Zea mays ZEAMMB73_Zm00001d042022 (Peroxidase)

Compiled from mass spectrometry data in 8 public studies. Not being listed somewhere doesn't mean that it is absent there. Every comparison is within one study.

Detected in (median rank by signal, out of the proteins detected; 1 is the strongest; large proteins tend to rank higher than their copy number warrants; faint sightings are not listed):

- root: rank 150 of 1600 (2 studies, 59 to 240)
- callus: rank 290 of 1400 (1 study)
- leaf (Zea mays with Bipolaris maydis): rank 230 of 680 (1 study)
- leaf: rank 420 of 1600 (2 studies, 150 to 690)

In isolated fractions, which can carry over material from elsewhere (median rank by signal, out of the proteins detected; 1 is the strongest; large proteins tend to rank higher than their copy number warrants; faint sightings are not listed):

- root apoplast, apoplastic fluid: rank 240 of 1200 (1 study)
- leaf, depleted of abundant proteins: rank 460 of 2100 (1 study)

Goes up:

- callus induced in culture from immature zygotic embryos of maize Tuxpeño VS-535 vs immature zygotic embryos of maize Tuxpeño VS-535; callus induced from immature embryo (one month) vs immature embryo: quantified only in Callus from immature (n=3)
- RuBisCO-depleted leaf extracts of maize inbred B73; drought (10 days) vs well-watered, in inbred B73: 2.8-fold (n=3)

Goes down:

- leaves of popcorn maize seedlings of the osmotic-tolerant inbred line 1824-2; PEG osmotic stress vs control in tolerant line: 2.9-fold (n=3)
- leaves of popcorn maize seedlings of the osmotic-sensitive inbred line 1877-3; PEG osmotic stress vs control in sensitive line: 2.2-fold (n=3)